**ywqB Uncharacterized protein YwqB in Bacillus subtilis**

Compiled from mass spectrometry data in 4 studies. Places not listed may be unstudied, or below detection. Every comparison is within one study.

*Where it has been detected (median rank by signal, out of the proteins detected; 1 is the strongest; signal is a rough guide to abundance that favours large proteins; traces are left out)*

  cultured cells — no. 1300 of 1900 (2 studies, 1100 to 1400)

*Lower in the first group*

  Bacillus subtilis PY79 cells with stop codons in rsbRA and rsbS and deletion of other stressosome components; 3% ethanol (60 min) vs untreated, in rsbRA/rsbS stop-codon strain: quantified only in Stop untreated (n=3)
  pellicle biofilm of Bacillus subtilis NCIB 3610; 20 h vs 8 h of biofilm growth: 3-fold (n=3)
  pellicle biofilm of Bacillus subtilis NCIB 3610; 32 h vs 8 h of biofilm growth: 2.2-fold (n=3)